# Sus scrofa STRN (Striatin) [A0A287B6T0]

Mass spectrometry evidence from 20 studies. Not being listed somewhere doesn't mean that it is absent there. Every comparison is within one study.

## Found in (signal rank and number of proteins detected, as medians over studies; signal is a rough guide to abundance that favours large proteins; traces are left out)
• left ventricle; rank 840 of 5000 (1 study)
• right ventricle; rank 930 of 5000 (1 study)
• left atrium; rank 1100 of 5200 (1 study)
• right atrium; rank 1100 of 5200 (1 study)
• peripheral blood mononuclear cells; rank 900 of 2800 (1 study)
• caudate nucleus; rank 1500 of 5100 (1 study)
• cerebral cortex; rank 1500 of 4600 (1 study)
• pancreatic ductal organoids; rank 2100 of 8300 (1 study)
• pituitary gland; rank 1900 of 6400 (1 study)
• anterior pituitary cells; rank 2200 of 6400 (1 study)
• pancreas; rank 2200 of 6500 (2 studies, 2100 to 2300)
• airway leukocytes; rank 1400 of 2400 (1 study)
• liver; rank 2100 of 5600 (1 study)
• heart; rank 1400 of 2400 (1 study)
• lung; rank 1900 of 4600 (1 study)
• endometrium; rank 2100 of 5100 (1 study)
• lung; rank 1900 of 4200 (2 studies, 1300 to 2500)
• stomach pylorus; rank 1600 of 3000 (1 study)
• lung lower lobe; rank 1800 of 3200 (1 study)
• lung upper lobe; rank 1800 of 2900 (1 study)
• ileum; rank 1900 of 3300 (1 study)
• heart left ventricle; rank 2000 of 3500 (1 study)
• cecum; rank 2200 of 3500 (1 study)
• kidney; rank 2200 of 3300 (1 study)
• granulosa cells; rank 2700 of 4300 (1 study)

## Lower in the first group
• 6 months vs 0 months old, large-body Lijiang pigs, in longissimus dorsi muscle of large-body Lijiang pigs: 1.8-fold (n=3)
• 6 months vs 0 months old, small-body Lijiang pigs, in longissimus dorsi muscle of small-body Lijiang pigs: 1.5-fold (n=3)